## Snurportin-1 (Snupn) in Mus musculus [Q80W37]

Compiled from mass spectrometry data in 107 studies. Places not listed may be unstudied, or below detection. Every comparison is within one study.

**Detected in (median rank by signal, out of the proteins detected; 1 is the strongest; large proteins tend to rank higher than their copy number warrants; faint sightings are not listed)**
  quadriceps muscle	#1400 of 3100 (1 study)
  thoracic aorta	#2300 of 7900 (1 study)
  oocytes	#1900 of 4700 (2 studies, 710 to 3100)
  cortical astrocytes	#2300 of 6500 (1 study)
  N9 microglia	#2300 of 6300 (1 study)
  NSC-34 cells	#2400 of 6300 (1 study)
  muscle stem cells	#2600 of 6900 (1 study)
  induced regulatory T cells	#2000 of 3800 (1 study)
  immortalized bone marrow-derived macrophages	#2600 of 5100 (1 study)
  T cells	#3100 of 7400 (1 study)
  MH22a cells	#2900 of 6300 (1 study)
  podocytes	#3200 of 7400 (1 study)
  round spermatids	#3100 of 6100 (2 studies, 2800 to 3400)
  late 2-cell embryo	#2900 of 5200 (2 studies, 2600 to 3300)
  striatum	#3400 of 7200 (4 studies, 2900 to 4200)
  soleus muscle	#2800 of 4800 (1 study)
  MII oocytes	#3000 of 5200 (2 studies, 2900 to 3000)
  CD4+ T cells	#3600 of 7400 (3 studies, 2100 to 4500)
  late 1-cell embryo	#3100 of 5200 (2 studies, 2900 to 3300)
  kidney	#3900 of 7900 (2 studies, 1700 to 6100)
  C2C12 cells	#3700 of 7200 (1 study)
  posterior presomitic mesoderm	#3800 of 7400 (1 study)
  midbrain	#3200 of 5100 (1 study)
  Th2 cells	#3800 of 7100 (1 study)
  diaphragm	#3500 of 6100 (1 study)
  embryonic stem cells	#3600 of 6200 (10 studies, middle half 2700 to 4300)
  heart left ventricle	#3300 of 5100 (2 studies)
  spinal cord stem cell cultures	#4100 of 7700 (1 study)
  blood progenitor cells	#4300 of 8300 (1 study)
  IMG microglial cells	#4200 of 7800 (2 studies, 3500 to 4900)
  brain	#4400 of 8400 (4 studies, 3000 to 6100)
  anterior presomitic mesoderm	#4200 of 7500 (1 study)
  pluripotent stem cells	#4100 of 7000 (1 study)
  somites	#4300 of 7500 (1 study)
  spleen	#4600 of 8100 (3 studies, 3600 to 6300)
  testis	#4500 of 7800 (4 studies, 3600 to 5000)
  spermatocytes	#4300 of 7000 (1 study)
  hippocampus	#4400 of 7500 (2 studies, 4000 to 4800)
  skin fibroblasts	#3800 of 5400 (1 study)
  embryonic fibroblasts	#4200 of 6800 (6 studies, 2300 to 5800)
  liver	#4400 of 7200 (8 studies, middle half 3600 to 5100)
  primary neurons	#5000 of 9200 (1 study)
  cytotoxic T cells	#4300 of 6800 (3 studies, 4100 to 4600)
  CD8+ T cells	#4500 of 7100 (7 studies, 1600 to 4700)
  thymus	#4700 of 8000 (1 study)
  spermatogonia	#4600 of 7300 (1 study)
  dorsal root ganglion	#5000 of 8800 (2 studies, 4900 to 5200)
  E0771 cells	#4200 of 6000 (1 study)
  spinal cord	#4600 of 6900 (1 study)
  glomeruli	#5500 of 9700 (1 study)
  lymph node T cells	#4700 of 7000 (1 study)
  lung	#5700 of 9700 (1 study)
  cerebral cortex	#5100 of 7600 (2 studies, 4300 to 6000)
  pancreas	#5400 of 7900 (1 study)
  kidney glomerulus	#5700 of 8800 (1 study)
  thalamus	#5900 of 8800 (1 study)
  spinal cord macrophages	#5800 of 8400 (1 study)
  colon	#6400 of 9400 (2 studies, 6100 to 6700)

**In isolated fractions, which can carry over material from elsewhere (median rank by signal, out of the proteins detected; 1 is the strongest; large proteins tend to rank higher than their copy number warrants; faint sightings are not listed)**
  embryonic stem cells, chromatin	#1200 of 7900 (1 study)

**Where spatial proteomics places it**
  cytoplasm	liver

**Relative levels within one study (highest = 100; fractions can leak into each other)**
  sciatic nerve 100, dorsal root ganglion 38, dorsal spinal cord 34, paw skin 25

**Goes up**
  primary B cells from mouse lymph nodes; activated vs naive: 1.8x (n=3)
  B cells purified from lymph nodes of adult C57BL/6 mice; anti-CD40 + IL-4 (40 h) vs naive: 4.1x (n=3)
  B cells purified from lymph nodes of adult C57BL/6 mice; anti-IgM (40 h) vs naive: 3.2x (n=3)
  B cells purified from lymph nodes of adult C57BL/6 mice; anti-IgM + anti-CD40 (40 h) vs naive: 5.1x (n=3)
  B cells purified from lymph nodes of adult C57BL/6 mice; anti-IgM + anti-CD40 + IL-4 (40 h) vs naive: 5.7x (n=3)
  B cells purified from lymph nodes of adult C57BL/6 mice; anti-IgM + IL-4 (40 h) vs naive: 4x (n=3)
  CD8+ T cells from wild-type mice; CD3/CD28 stimulation for 48 h vs not stimulated, Foxk1 knockout: 2.4x (n=4)
  mouse embryonic fibroblasts and early iPSC colonies during reprogramming with Yamanaka factors; day 3 vs day 0 of reprogramming, wild-type: 1.7x (n=3)
  mouse embryonic fibroblasts and early iPSC colonies during reprogramming with Yamanaka factors; day 3 vs day 0 of reprogramming, CYLD-deficient: 2.6x (n=3)
  epiblast-like cells differentiated for 48 h from mouse J1 embryonic stem cells vs naive mouse J1 embryonic stem cells cultured in 2i/LIF; epiblast-like cells (48 h differentiation) vs naive embryonic stem cells, both wild type: 2x (n=3)
  liver of mice; high-fat diet vs normal chow diet: 2.1x (n=8)
  quiescent primary lung fibroblasts from mice, grown to confluence in culture; 32 °C vs 37 °C, both in 350 mOsm/l medium: 1.7x (n=2)

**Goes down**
  CD8 T cells from spleen of mice; Ant2 knockout vs wild type: quantified only in Wild type (n=5)
  EpCAM+ colonic epithelial cells sorted from distal colon of C57BL/6 mice; wild-type C. rodentium-attached cells (6 dpi) vs uninfected: 1.5x (n=3)
  EpCAM+ colonic epithelial cells sorted from distal colon of C57BL/6 mice; CRM12 C. rodentium-attached cells (6 dpi) vs uninfected: 1.5x (n=3)
  mouse embryonic stem cell-derived gastruloids; 48 h vs 0 h: quantified only in 0 h (n=3)
  mouse embryonic stem cell-derived gastruloids; 72 h vs 0 h: quantified only in 0 h (n=3)
  mouse embryonic stem cell-derived gastruloids; 96 h vs 0 h: quantified only in 0 h (n=3)
  mouse embryonic stem cell-derived gastruloids; 120 h vs 0 h: 1.7x (n=3)

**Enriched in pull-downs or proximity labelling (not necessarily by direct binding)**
  streptavidin pull-downs of biotinylated proteins from cortex of adult mice with astrocyte-specific AAV expression; astrocyte TurboID pull-down vs tdTomato control pull-down, both PBS-injected: quantified only in TurboID PBS (n=3)
  streptavidin pull-downs of biotinylated proteins from cortex of adult mice with astrocyte-specific AAV expression; astrocyte TurboID pull-down vs tdTomato control pull-down, both LPS-injected: quantified only in TurboID LPS (n=3)
  biotin-phenol proximity-labeled streptavidin pull-downs from AAV-infected primary mouse cortical neurons; APEX2-CDK3 proximity labeling vs control AAV: quantified only in APEX2-CDK3 (n=3)
  streptavidin pull-downs with biotinylated RNA oligonucleotides from lysate of mouse NSC-34 cells; Biotin-pd7SK pull-down vs scrambled Biotin-scr control: quantified only in 7SK pull-down (n=3)

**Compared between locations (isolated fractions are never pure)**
  Mus musculus; cTECs vs mTECs: 1.3x lower (n=3)

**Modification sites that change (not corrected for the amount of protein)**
  S165 phosphorylation (Q80W37): cortex of 4-6 week-old mice; TrkC D240A;D242A knock-in vs wild type: 1.3x higher (n=4)
  S37 phosphorylation (Q80W37): cultured hippocampal neurons from mouse embryos (DIV21); high KCl (56 mM, 5 min) vs low KCl (5.6 mM, 5 min): 1.7x higher (n=4)
  S37 phosphorylation (Q80W37): hippocampus of adult male C57BL/6N mice; pilocarpine-induced status epilepticus vs mock treatment, both 4 h after, diazepam given to both: 1.3x lower (n=4)